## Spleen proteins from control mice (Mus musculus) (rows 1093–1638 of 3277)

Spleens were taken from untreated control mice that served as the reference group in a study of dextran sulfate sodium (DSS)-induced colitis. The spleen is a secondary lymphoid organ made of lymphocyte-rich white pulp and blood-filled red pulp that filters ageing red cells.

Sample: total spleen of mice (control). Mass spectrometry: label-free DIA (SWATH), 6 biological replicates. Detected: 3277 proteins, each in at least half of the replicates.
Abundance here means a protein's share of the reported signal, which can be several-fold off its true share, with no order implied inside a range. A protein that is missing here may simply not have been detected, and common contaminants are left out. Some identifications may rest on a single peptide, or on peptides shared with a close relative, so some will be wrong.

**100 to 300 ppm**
Acad9 (Complex I assembly factor ACAD9, mitochondrial); Acadvl (Very long-chain specific acyl-CoA dehydrogenase, mitochondrial); Acot13 (Acyl-coenzyme A thioesterase 13); Acot9 (Acyl-coenzyme A thioesterase 9, mitochondrial); Acp5 (Tartrate-resistant acid phosphatase type 5); Acss1 (Acetyl-coenzyme A synthetase 2-like, mitochondrial); Add3 (Gamma-adducin); Adprh (ADP-ribosylhydrolase ARH1); Agk (Acylglycerol kinase, mitochondrial); Aimp2 (Aminoacyl tRNA synthase complex-interacting multifunctional protein 2); Akr1a1 (Aldo-keto reductase family 1 member A1); Akr7a2 (Aflatoxin B1 aldehyde reductase member 2); Anxa7 (Annexin A7); Ap1m1 (AP-1 complex subunit mu-1); Ap2s1 (AP-2 complex subunit sigma); Apbb1ip (Amyloid beta A4 precursor protein-binding family B member 1-interacting protein); Apeh (Acylamino-acid-releasing enzyme); Apool (MICOS complex subunit Mic27); Arap1 (Arf-GAP with Rho-GAP domain, ANK repeat and PH domain-containing protein 1); Arhgap17 (Rho GTPase-activating protein 17).
Arhgef6 (Rho guanine nucleotide exchange factor 6); Atad3a (ATPase family AAA domain-containing protein 3A); Atp2a2 (Sarcoplasmic/endoplasmic reticulum calcium ATPase 2); Bdh1 (D-beta-hydroxybutyrate dehydrogenase, mitochondrial); Blvra (Biliverdin reductase A); Bsg (Basigin); Bud31 (Protein BUD31 homolog); Bzw1 (eIF5-mimic protein 2); Ca1 (Carbonic anhydrase 1); Cacybp (Calcyclin-binding protein); Calu (Calumenin); Camk2d (Calcium/calmodulin-dependent protein kinase type II subunit delta); Cast (Calpastatin); Cbr1 (Carbonyl reductase [NADPH] 1); Cd177 (CD177 antigen); Cd180 (CD180 antigen); Cd22 (B-cell receptor CD22); Cd47 (Leukocyte surface antigen CD47); Cd48 (CD48 antigen); Cd79a (B-cell antigen receptor complex-associated protein alpha chain).
Cdc5l (Cell division cycle 5-like protein); Cdk1 (Cyclin-dependent kinase 1); Chchd2 (Coiled-coil-helix-coiled-coil-helix domain-containing protein 2); Chchd3 (MICOS complex subunit Mic19); Cmas (N-acylneuraminate cytidylyltransferase); Cnih4 (Protein cornichon homolog 4); Cnpy2 (Protein canopy homolog 2); Copb1 (Coatomer subunit beta); Copb2 (Coatomer subunit beta'); Coro7 (Coronin-7); Creld2 (Protein disulfide isomerase Creld2); Csnk2a1 (Casein kinase II subunit alpha); Csnk2b (Casein kinase II subunit beta); Cstb (Cystatin-B); Ctcf (Transcriptional repressor CTCF); Ctnnbl1 (Beta-catenin-like protein 1); Cyb5b (Cytochrome b5 type B); Cyth1 (Cytohesin-1); Ddx46 (Probable ATP-dependent RNA helicase DDX46); Ddx47 (Probable ATP-dependent RNA helicase DDX47).
Ddx49 (Probable ATP-dependent RNA helicase DDX49); Dguok (Deoxyguanosine kinase, mitochondrial); Dnaja1 (DnaJ homolog subfamily A member 1); Dnaja2 (DnaJ homolog subfamily A member 2); Dnajb11 (DnaJ homolog subfamily B member 11); Dnajc11 (DnaJ homolog subfamily C member 11); Dock10 (Dedicator of cytokinesis protein 10); Dpf2 (Zinc finger protein ubi-d4); Ebp (3-beta-hydroxysteroid-Delta(8),Delta(7)-isomerase); Edf1 (Endothelial differentiation-related factor 1); Eif2s2 (Eukaryotic translation initiation factor 2 subunit 2); Eif3d (Eukaryotic translation initiation factor 3 subunit D); Eif3i (Eukaryotic translation initiation factor 3 subunit I); Eif4h (Eukaryotic translation initiation factor 4H); Elob (Elongin-B); Epb41 (Protein 4.1); Erbin (Erbin); Etf1 (Eukaryotic peptide chain release factor subunit 1); Etfdh (Electron transfer flavoprotein-ubiquinone oxidoreductase, mitochondrial); Evl (Ena/VASP-like protein).
Exosc2 (Exosome complex component RRP4); F13a1 (Coagulation factor XIII A chain); Fabp5 (Fatty acid-binding protein 5); Farsa (Phenylalanine--tRNA ligase alpha subunit); Farsb (Phenylalanine--tRNA ligase beta subunit); Fasn (Fatty acid synthase); Fcgr2 (Low affinity immunoglobulin gamma Fc region receptor II); Fcrla (Fc receptor-like A); Fech (Ferrochelatase, mitochondrial); Flii (Protein flightless-1 homolog); Frg1 (Protein FRG1); Gart (Trifunctional purine biosynthetic protein adenosine-3); Gimap1 (GTPase IMAP family member 1); Gmps (GMP synthase [glutamine-hydrolyzing]); Gng2 (Guanine nucleotide-binding protein G(I)/G(S)/G(O) subunit gamma-2); Gp1bb (Platelet glycoprotein Ib beta chain); Grap2 (GRB2-related adaptor protein 2); Gsdmd (Gasdermin-D); Hdhd5 (Haloacid dehalogenase-like hydrolase domain-containing 5); Hpcal1 (Hippocalcin-like protein 1).
Hsd17b11 (Estradiol 17-beta-dehydrogenase 11); Hsdl1 (Inactive hydroxysteroid dehydrogenase-like protein 1); Hsph1 (Heat shock protein 105 kDa); Iah1 (Isoamyl acetate-hydrolyzing esterase 1 homolog); Iars2 (Isoleucine--tRNA ligase, mitochondrial); Ide (Insulin-degrading enzyme); Idh1 (Isocitrate dehydrogenase [NADP] cytoplasmic); Ighg/Ighg2a (Ig gamma-2A chain C region, A allele); Igkv6-17 (Immunoglobulin kappa chain variable 6-17); Ilf3 (Interleukin enhancer-binding factor 3); Ints11 (Integrator complex subunit 11); Itgal (Integrin alpha-L); Itgb1 (Integrin beta-1); Jchain (Immunoglobulin J chain); Kmo (Kynurenine 3-monooxygenase); Kpna4 (Importin subunit alpha-3); Lamtor1 (Ragulator complex protein LAMTOR1); Lgals3 (Galectin-3); Lman1 (Protein ERGIC-53); Lmna (Prelamin-A/C).
Lpcat1 (Lysophosphatidylcholine acyltransferase 1); Lsm2 (U6 snRNA-associated Sm-like protein LSm2); Lsm6 (U6 snRNA-associated Sm-like protein LSm6); Lypla2 (Acyl-protein thioesterase 2); Lzic (Protein LZIC); Mapre1 (Microtubule-associated protein RP/EB family member 1); Mat2a (S-adenosylmethionine synthase isoform type-2); Mcm3 (DNA replication licensing factor MCM3); Mcm7 (DNA replication licensing factor MCM7); Mcts1 (Malignant T-cell-amplified sequence 1); Mecp2 (Methyl-CpG-binding protein 2); Mical1 ([F-actin]-monooxygenase MICAL1); Mndal (Myeloid cell nuclear differentiation antigen-like protein); Mpp1 (55 kDa erythrocyte membrane protein); Myl9 (Myosin regulatory light polypeptide 9); Myo1c (Unconventional myosin-Ic); Naga (Alpha-N-acetylgalactosaminidase); Nampt (Nicotinamide phosphoribosyltransferase); Nap1l4 (Nucleosome assembly protein 1-like 4); Nars1 (Asparagine--tRNA ligase, cytoplasmic).
Nckap1l (Nck-associated protein 1-like); Ncstn (Nicastrin); Ndufa2 (NADH dehydrogenase [ubiquinone] 1 alpha subcomplex subunit 2); Ndufa6 (NADH dehydrogenase [ubiquinone] 1 alpha subcomplex subunit 6); Ndufa7 (NADH dehydrogenase [ubiquinone] 1 alpha subcomplex subunit 7); Ndufa8 (NADH dehydrogenase [ubiquinone] 1 alpha subcomplex subunit 8); Ndufb2 (NADH dehydrogenase [ubiquinone] 1 beta subcomplex subunit 2, mitochondrial); Ndufb3 (NADH dehydrogenase [ubiquinone] 1 beta subcomplex subunit 3); Ndufb4 (NADH dehydrogenase [ubiquinone] 1 beta subcomplex subunit 4); Ndufb7 (NADH dehydrogenase [ubiquinone] 1 beta subcomplex subunit 7); Ndufb9 (NADH dehydrogenase [ubiquinone] 1 beta subcomplex subunit 9); Ndufc2 (NADH dehydrogenase [ubiquinone] 1 subunit C2); Ndufs4 (NADH dehydrogenase [ubiquinone] iron-sulfur protein 4, mitochondrial); Ndufs7 (NADH dehydrogenase [ubiquinone] iron-sulfur protein 7, mitochondrial); Nedd8 (Ubiquitin-like protein NEDD8); Nfu1 (NFU1 iron-sulfur cluster scaffold homolog, mitochondrial); Nfyb (Nuclear transcription factor Y subunit beta); Nherf1 (Na(+)/H(+) exchange regulatory cofactor NHE-RF1); Nmral1 (NmrA-like family domain-containing protein 1); Nsdhl (Sterol-4-alpha-carboxylate 3-dehydrogenase, decarboxylating).
Nsfl1c (NSFL1 cofactor p47); Nsun2 (RNA cytosine C(5)-methyltransferase NSUN2); Nucb1 (Nucleobindin-1); Nucb2 (Nucleobindin-2); Nup155 (Nuclear pore complex protein Nup155); Nup62 (Nuclear pore glycoprotein p62); Nup93 (Nuclear pore complex protein Nup93); Ola1 (Obg-like ATPase 1); Osbpl9 (Oxysterol-binding protein-related protein 9); Otub1 (Ubiquitin thioesterase OTUB1); Pafah1b1 (Platelet-activating factor acetylhydrolase IB subunit beta); Pcnp (PEST proteolytic signal-containing nuclear protein); Pdk1 ([Pyruvate dehydrogenase (acetyl-transferring)] kinase isozyme 1, mitochondrial); Pds5a (Sister chromatid cohesion protein PDS5 homolog A); Pfdn2 (Prefoldin subunit 2); Pfkp (ATP-dependent 6-phosphofructokinase, platelet type); Pgm2 (Phosphopentomutase); Pgrmc2 (Membrane-associated progesterone receptor component 2); Pitrm1 (Presequence protease, mitochondrial); Pkn1 (Serine/threonine-protein kinase N1).
Plac8 (Placenta-specific gene 8 protein); Plec (Plectin); Plpbp (Pyridoxal phosphate homeostasis protein); Pnkp (Bifunctional polynucleotide phosphatase/kinase); Pnn (Pinin); Pold1 (DNA polymerase delta catalytic subunit); Polr2d (DNA-directed RNA polymerase II subunit RPB4); Por (NADPH--cytochrome P450 reductase); Ppif (Peptidyl-prolyl cis-trans isomerase F, mitochondrial); Ppp1cb (Serine/threonine-protein phosphatase PP1-beta catalytic subunit); Ppp1r13b (Apoptosis-stimulating of p53 protein 1); Ppp3ca (Protein phosphatase 3 catalytic subunit alpha); Preb (Guanine nucleotide-exchange factor SEC12); Prkcd (Protein kinase C delta type); Prkd2 (Serine/threonine-protein kinase D2); Prpf6 (Pre-mRNA-processing factor 6); Psmc1 (26S proteasome regulatory subunit 4); Psmc5 (26S proteasome regulatory subunit 8); Psmd1 (26S proteasome non-ATPase regulatory subunit 1); Psmd11 (26S proteasome non-ATPase regulatory subunit 11).
Psmd12 (26S proteasome non-ATPase regulatory subunit 12); Psmd2 (26S proteasome non-ATPase regulatory subunit 2); Psmd3 (26S proteasome non-ATPase regulatory subunit 3); Psmd4 (26S proteasome non-ATPase regulatory subunit 4); Psmd6 (26S proteasome non-ATPase regulatory subunit 6); Psmd7 (26S proteasome non-ATPase regulatory subunit 7); Psmd8 (26S proteasome non-ATPase regulatory subunit 8); Psme3 (Proteasome activator complex subunit 3); Ptk2b (Protein-tyrosine kinase 2-beta); Ptms (Parathymosin); Ptrh2 (Peptidyl-tRNA hydrolase 2, mitochondrial); Purb (Transcriptional regulator protein Pur-beta); Qdpr (Dihydropteridine reductase); Rab4b (Ras-related protein Rab-4B); Rabif (Guanine nucleotide exchange factor MSS4); Rassf2 (Ras association domain-containing protein 2); Rcsd1 (CapZ-interacting protein); Rigi (Antiviral innate immune response receptor RIG-I); Rnf13 (E3 ubiquitin-protein ligase RNF13); Rnpep (Aminopeptidase B).
Rpa1 (Replication protein A 70 kDa DNA-binding subunit); Rpa3 (Replication protein A 14 kDa subunit); Rpe (Ribulose-phosphate 3-epimerase); Rpl38 (Large ribosomal subunit protein eL38); Rps6ka3 (Ribosomal protein S6 kinase alpha-3); Rtn3 (Reticulon-3); S100a10 (Protein S100-A10); Sacm1l (Phosphatidylinositol-3-phosphatase SAC1); Sae1 (SUMO-activating enzyme subunit 1); Sart3 (Spliceosome associated factor 3, U4/U6 recycling protein); Sash3 (SAM and SH3 domain-containing protein 3); Scaf8 (SR-related and CTD-associated factor 8); Sdf2l1 (Stromal cell-derived factor 2-like protein 1); Sdhc (Succinate dehydrogenase cytochrome b560 subunit, mitochondrial); Sec23b (Protein transport protein Sec23B); Septin2 (Septin-2); Sf3a2 (Splicing factor 3A subunit 2); Slc3a2 (Amino acid transporter heavy chain SLC3A2); Smarca5 (SWI/SNF-related matrix-associated actin-dependent regulator of chromatin subfamily A member 5); Smarcb1 (SWI/SNF-related matrix-associated actin-dependent regulator of chromatin subfamily B member 1).
Smc1a (Structural maintenance of chromosomes protein 1A); Smc3 (Structural maintenance of chromosomes protein 3); Smchd1 (Structural maintenance of chromosomes flexible hinge domain-containing protein 1); Snrnp40 (U5 small nuclear ribonucleoprotein 40 kDa protein); Snw1 (SNW domain-containing protein 1); Snx9 (Sorting nexin-9); Son (Protein SON); Srrm2 (Serine/arginine repetitive matrix protein 2); Ssbp1 (Single-stranded DNA-binding protein, mitochondrial); Stk10 (Serine/threonine-protein kinase 10); Stom (Stomatin); Strbp (Spermatid perinuclear RNA-binding protein); Tcerg1 (Transcription elongation regulator 1); Tf (Serotransferrin); Tial1 (Nucleolysin TIAR); Tmed5 (Transmembrane emp24 domain-containing protein 5); Tmem123 (Porimin); Tmem43 (Transmembrane protein 43); Tmx1 (Thioredoxin-related transmembrane protein 1); Tnfaip8l2 (Tumor necrosis factor alpha-induced protein 8-like protein 2).
Tomm34 (Mitochondrial import receptor subunit TOM34); Tomm70 (Mitochondrial import receptor subunit TOM70); Tpr (Nucleoprotein TPR); Tram1 (Translocating chain-associated membrane protein 1); Trnt1 (CCA tRNA nucleotidyltransferase 1, mitochondrial); Trp53i11 (Tumor protein p53-inducible protein 11); Tsn (Translin); Ttc38 (Tetratricopeptide repeat protein 38); Txnrd1 (Thioredoxin reductase 1, cytoplasmic); Ube2m (NEDD8-conjugating enzyme Ubc12); Ublcp1 (Ubiquitin-like domain-containing CTD phosphatase 1); Ufc1 (Ubiquitin-fold modifier-conjugating enzyme 1); Usp7 (Ubiquitin carboxyl-terminal hydrolase 7); Vamp8 (Vesicle-associated membrane protein 8); Vav1 (Proto-oncogene vav); Vma21 (Vacuolar ATPase assembly integral membrane protein Vma21); Vps26a (Vacuolar protein sorting-associated protein 26A); Vps29 (Vacuolar protein sorting-associated protein 29); Was (Actin nucleation-promoting factor WAS); Wdfy4 (WD repeat- and FYVE domain-containing protein 4).
Znf706 (Zinc finger protein 706); Zyx (Zyxin).

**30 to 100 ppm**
Abce1 (ATP-binding cassette sub-family E member 1); Abcf1 (ATP-binding cassette sub-family F member 1); Ablim1 (Actin-binding LIM protein 1); Acyp1 (Acylphosphatase-1); Ada (Adenosine deaminase); Adar (Double-stranded RNA-specific adenosine deaminase); Adk (Adenosine kinase); Adss2 (Adenylosuccinate synthetase isozyme 2); Afg3l2 (Mitochondrial inner membrane m-AAA protease component AFG3L2); Aif1 (Allograft inflammatory factor 1); Aimp1 (Aminoacyl tRNA synthase complex-interacting multifunctional protein 1); Akr1e2 (1,5-anhydro-D-fructose reductase); Aldh3a2 (Aldehyde dehydrogenase family 3 member A2); Aldh4a1 (Delta-1-pyrroline-5-carboxylate dehydrogenase, mitochondrial); Amy2a5 (Pancreatic alpha-amylase 2a5); Ank1 (Ankyrin-1); Ankfy1 (Rabankyrin-5); Ap1g1 (AP-1 complex subunit gamma-1).
Ap2a2 (AP-2 complex subunit alpha-2); Apobec3 (DNA dC->dU-editing enzyme APOBEC-3); Arhgap15 (Rho GTPase-activating protein 15); Atl3 (Atlastin-3); Atp6v1f (V-type proton ATPase subunit F); B4galnt1 (Beta-1,4 N-acetylgalactosaminyltransferase 1); Bank1 (B-cell scaffold protein with ankyrin repeats); Bcl2 (Apoptosis regulator Bcl-2); Bcl2l13 (Bcl-2-like protein 13); Bclaf1 (Bcl-2-associated transcription factor 1); Bop1 (Ribosome biogenesis protein BOP1); Bphl (Serine hydrolase BPHL); Bri3bp (BRI3-binding protein); Bzw2 (eIF5-mimic protein 1); Caprin1 (Caprin-1); Casp1 (Caspase-1); Casp6 (Caspase-6); Ccdc22 (Coiled-coil domain-containing protein 22).
Cd2ap (CD2-associated protein); Cd38 (ADP-ribosyl cyclase/cyclic ADP-ribose hydrolase 1); Cggbp1 (CGG triplet repeat-binding protein 1); Cisd1 (CDGSH iron-sulfur domain-containing protein 1); Ckap4 (Cytoskeleton-associated protein 4); Cmpk2 (UMP-CMP kinase 2, mitochondrial); Cnn3 (Calponin-3); Cops8 (COP9 signalosome complex subunit 8); Cpsf1 (Cleavage and polyadenylation specificity factor subunit 1); Cpt1a (Carnitine O-palmitoyltransferase 1, liver isoform); Crlf3 (Cytokine receptor-like factor 3); Ctsa (Lysosomal protective protein); Ctse (Cathepsin E); Dbt (Lipoamide acyltransferase component of branched-chain alpha-keto acid dehydrogenase complex, mitochondrial); Dhrs1 (Dehydrogenase/reductase SDR family member 1); Diablo (Diablo IAP-binding mitochondrial protein); Dnaja3 (DnaJ homolog subfamily A member 3, mitochondrial); Ehd4 (EH domain-containing protein 4).
Eif1 (Eukaryotic translation initiation factor 1); Eif1ax (Eukaryotic translation initiation factor 1A, X-chromosomal); Eif3h (Eukaryotic translation initiation factor 3 subunit H); Eif3j1/Eif3j2 (Eukaryotic translation initiation factor 3 subunit J-A); Eif3m (Eukaryotic translation initiation factor 3 subunit M); Eif4a2 (Eukaryotic initiation factor 4A-II); Eif4g1 (Eukaryotic translation initiation factor 4 gamma 1); Eif4g2 (Eukaryotic translation initiation factor 4 gamma 2); Eny2 (Transcription and mRNA export factor ENY2); Epb42 (Protein 4.2); Eps15 (Epidermal growth factor receptor substrate 15); Erlin2 (Erlin-2); Ermp1 (Endoplasmic reticulum metallopeptidase 1); Esyt2 (Extended synaptotagmin-2); Exosc9 (Exosome complex component RRP45); Faf2 (FAS-associated factor 2); Fam98b (Protein FAM98B); Fdxr (NADPH:adrenodoxin oxidoreductase, mitochondrial).
Fip1l1 (Pre-mRNA 3'-end-processing factor FIP1); Fnbp1 (Formin-binding protein 1); Galk1 (Galactokinase); Gcn1 (Stalled ribosome sensor GCN1); Gdi1 (Rab GDP dissociation inhibitor alpha); Gfus (GDP-L-fucose synthase); Ghitm (Growth hormone-inducible transmembrane protein); Gimap9 (GTPase IMAP family member 9); Glrx (Glutaredoxin-1); Gmppb (Mannose-1-phosphate guanylyltransferase catalytic subunit beta); Gng12 (Guanine nucleotide-binding protein G(I)/G(S)/G(O) subunit gamma-12); Gspt1 (Eukaryotic peptide chain release factor GTP-binding subunit ERF3A); Gusb (Beta-glucuronidase); Gvin1 (Interferon-induced very large GTPase 1); Hacd3 (Very-long-chain (3R)-3-hydroxyacyl-CoA dehydratase 3); Hck (Tyrosine-protein kinase HCK); Hdac2 (Histone deacetylase 2); Hdhd2 (Haloacid dehalogenase-like hydrolase domain-containing protein 2).
Hint2 (Adenosine 5'-monophosphoramidase HINT2); Hmgb3 (High mobility group protein B3); Hmox2 (Heme oxygenase 2); Hsd17b8 ((3R)-3-hydroxyacyl-CoA dehydrogenase); Hspa14 (Heat shock 70 kDa protein 14); Htra2 (Serine protease HTRA2, mitochondrial); Iars1 (Isoleucine--tRNA ligase, cytoplasmic); Icam1 (Intercellular adhesion molecule 1); Idi1 (Isopentenyl-diphosphate Delta-isomerase 1); Igbp1 (Immunoglobulin-binding protein 1); Ik (Protein Red); Ikzf1 (DNA-binding protein Ikaros); Irgm1 (Immunity-related GTPase family M protein 1); Isyna1 (Inositol-3-phosphate synthase 1); Itgb3 (Integrin beta-3); Kbtbd11 (Kelch repeat and BTB domain-containing protein 11); Lamtor2 (Ragulator complex protein LAMTOR2); Lars1 (Leucine--tRNA ligase, cytoplasmic).
Lgals3bp (Galectin-3-binding protein); Lpcat3 (Lysophospholipid acyltransferase 5); Lpxn (Leupaxin); Lrrc47 (Leucine-rich repeat-containing protein 47); Luc7l3 (Luc7-like protein 3); Ly6c2 (Lymphocyte antigen 6C2); Man2b1 (Lysosomal alpha-mannosidase); Map2k1 (Dual specificity mitogen-activated protein kinase kinase 1); Map4 (Microtubule-associated protein 4); Map4k1 (Mitogen-activated protein kinase kinase kinase kinase 1); Mapk14 (Mitogen-activated protein kinase 14); Mars1 (Methionine--tRNA ligase, cytoplasmic); Mavs (Mitochondrial antiviral-signaling protein); Mcm2 (DNA replication licensing factor MCM2); Mcm4 (DNA replication licensing factor MCM4); Mcm6 (DNA replication licensing factor MCM6); Mcpt8 (Mast cell protease 8); Mdp1 (Magnesium-dependent phosphatase 1).
Mpc2 (Mitochondrial pyruvate carrier 2); Mpeg1 (Macrophage-expressed gene 1 protein); Mpst (3-mercaptopyruvate sulfurtransferase); Mrgbp (MRG/MORF4L-binding protein); Mri1 (Methylthioribose-1-phosphate isomerase); Mrps30 (Large ribosomal subunit protein mL65); Mrps9 (Small ribosomal subunit protein uS9m); Msra (Mitochondrial peptide methionine sulfoxide reductase); mt-Nd3 (NADH-ubiquinone oxidoreductase chain 3); Mtco1 (Cytochrome c oxidase subunit 1); Mtnd1 (NADH-ubiquinone oxidoreductase chain 1); Mtx2 (Metaxin-2); Mvp (Major vault protein); Mydgf (Myeloid-derived growth factor); Myg1 (MYG1 exonuclease); Myo1e (Unconventional myosin-Ie); Naaa (N-acylethanolamine-hydrolyzing acid amidase); Ncbp1 (Nuclear cap-binding protein subunit 1).
Nceh1 (Neutral cholesterol ester hydrolase 1); Ncf4 (Neutrophil cytosol factor 4); Ncoa5 (Nuclear receptor coactivator 5); Ndufa12 (NADH dehydrogenase [ubiquinone] 1 alpha subcomplex subunit 12); Ndufa5 (NADH dehydrogenase [ubiquinone] 1 alpha subcomplex subunit 5); Ndufb5 (NADH dehydrogenase [ubiquinone] 1 beta subcomplex subunit 5, mitochondrial); Nfatc1 (Nuclear factor of activated T-cells, cytoplasmic 1); Nfyc (Nuclear transcription factor Y subunit gamma); Nipsnap1 (Protein NipSnap homolog 1); Nmt1 (Glycylpeptide N-tetradecanoyltransferase 1); Nop2 (28S rRNA (cytosine-C(5))-methyltransferase); Npc1 (NPC intracellular cholesterol transporter 1); Nrf1 (Nuclear respiratory factor 1); Nudc (Nuclear migration protein nudC); Nudt5 (ADP-sugar pyrophosphatase); Nup54 (Nuclear pore complex protein Nup54); Nup98 (Nuclear pore complex protein Nup98-Nup96); Nxf1 (Nuclear RNA export factor 1).
Osbpl8 (Oxysterol-binding protein-related protein 8); Oxsr1 (Serine/threonine-protein kinase OSR1); Paics (Bifunctional phosphoribosylaminoimidazole carboxylase/phosphoribosylaminoimidazole succinocarboxamide synthetase); Pcca (Propionyl-CoA carboxylase alpha chain, mitochondrial); Pcmt1 (Protein-L-isoaspartate(D-aspartate) O-methyltransferase); Pdap1 (28 kDa heat- and acid-stable phosphoprotein); Pdk3 ([Pyruvate dehydrogenase (acetyl-transferring)] kinase isozyme 3, mitochondrial); Pik3r1 (Phosphatidylinositol 3-kinase regulatory subunit alpha); Pip4k2a (Phosphatidylinositol 5-phosphate 4-kinase type-2 alpha); Plaa (Phospholipase A-2-activating protein); Plbd2 (Putative phospholipase B-like 2); Pmm2 (Phosphomannomutase 2); Poldip3 (Polymerase delta-interacting protein 3); Polr2a (DNA-directed RNA polymerase II subunit RPB1); Polr2c (DNA-directed RNA polymerase II subunit RPB3); Ppa2 (Inorganic pyrophosphatase 2, mitochondrial); Ppig (Peptidyl-prolyl cis-trans isomerase G); Ppil1 (Peptidyl-prolyl cis-trans isomerase-like 1).
Ppm1g (Protein phosphatase 1G); Ppox (Protoporphyrinogen oxidase); Ppt1 (Palmitoyl-protein thioesterase 1); Prep (Prolyl endopeptidase); Prkch (Protein kinase C eta type); Prmt5 (Protein arginine N-methyltransferase 5); Prpf4 (U4/U6 small nuclear ribonucleoprotein Prp4); Psmb6 (Proteasome subunit beta type-6); Psmd5 (26S proteasome non-ATPase regulatory subunit 5); Pspc1 (Paraspeckle component 1); Pttg1ip (Pituitary tumor-transforming gene 1 protein-interacting protein); Pwp2 (Periodic tryptophan protein 2 homolog); Pycr2 (Pyrroline-5-carboxylate reductase 2); Qars1 (Glutamine--tRNA ligase); Rab27a (Ras-related protein Rab-27A); Rab5a (Ras-related protein Rab-5A); Rala (Ras-related protein Ral-A); Ranbp2 (E3 SUMO-protein ligase RanBP2).
Rap1a (Ras-related protein Rap-1A); Rap2c (Ras-related protein Rap-2c); Rer1 (Protein RER1); Rexo2 (Oligoribonuclease, mitochondrial); Rpa2 (Replication protein A 32 kDa subunit); Rrbp1 (Ribosome-binding protein 1); S100a13 (Protein S100-A13); Sbds (Ribosome maturation protein SBDS); Scamp3 (Secretory carrier-associated membrane protein 3); Scarb2 (Lysosome membrane protein 2); Sdhd (Succinate dehydrogenase [ubiquinone] cytochrome b small subunit, mitochondrial); Sec31a (Protein transport protein Sec31A); Sec61g (Protein transport protein Sec61 subunit gamma); Selenoh (Selenoprotein H); Selenot (Thioredoxin reductase-like selenoprotein T); Serpinb6 (Serpin B6); Sfxn2 (Sideroflexin-2); Sgpl1 (Sphingosine-1-phosphate lyase 1).
Sh3bp1 (SH3 domain-binding protein 1); Slc1a5 (Neutral amino acid transporter B(0)); Slc25a1 (Tricarboxylate transport protein, mitochondrial); Slc28a2 (Sodium/nucleoside cotransporter 2); Slc2a3 (Solute carrier family 2, facilitated glucose transporter member 3); Slc44a2 (Choline transporter-like protein 2); Smarca4 (SWI/SNF-related matrix-associated actin-dependent regulator of chromatin subfamily A member 4); Smarce1 (SWI/SNF-related matrix-associated actin-dependent regulator of chromatin subfamily E member 1); Snap29 (Synaptosomal-associated protein 29); Snx6 (Sorting nexin-6); Srd5a3 (Polyprenal reductase); Srp14 (Signal recognition particle 14 kDa protein); Srp68 (Signal recognition particle subunit SRP68); Srp9 (Signal recognition particle 9 kDa protein); Stat3 (Signal transducer and activator of transcription 3); Stat5b (Signal transducer and activator of transcription 5B); Strn (Striatin); Stt3b (Dolichyl-diphosphooligosaccharide--protein glycosyltransferase subunit STT3B).
Stxbp2 (Syntaxin-binding protein 2); Supt5h (Transcription elongation factor SPT5); Surf6 (Surfeit locus protein 6); Sypl1 (Synaptophysin-like protein 1); Tbc1d10c (Carabin); Tbl3 (Transducin beta-like protein 3); Them6 (Protein THEM6); Timm44 (Mitochondrial import inner membrane translocase subunit TIM44); Timm9 (Mitochondrial import inner membrane translocase subunit Tim9); Tm9sf2 (Transmembrane 9 superfamily member 2); Tm9sf3 (Transmembrane 9 superfamily member 3); Tnpo1 (Transportin-1); Tpp2 (Tripeptidyl-peptidase 2); Tra2a (Transformer-2 protein homolog alpha); Trip12 (E3 ubiquitin-protein ligase TRIP12); Tubg1 (Tubulin gamma-1 chain); U2surp (U2 snRNP-associated SURP motif-containing protein); Ube2k (Ubiquitin-conjugating enzyme E2 K).
Ubl5 (Ubiquitin-like protein 5); Ufd1 (Ubiquitin recognition factor in ER-associated degradation protein 1); Upf1 (Regulator of nonsense transcripts 1); Uso1 (General vesicular transport factor p115); Usp14 (Ubiquitin carboxyl-terminal hydrolase 14); Usp9x (Ubiquitin carboxyl-terminal hydrolase 9X); Vwa5a (von Willebrand factor A domain-containing protein 5A); Wbp11 (WW domain-binding protein 11); Wdr5 (WD repeat-containing protein 5); Xrcc5 (X-ray repair cross-complementing protein 5); Zmpste24 (CAAX prenyl protease 1 homolog); Zranb2 (Zinc finger Ran-binding domain-containing protein 2).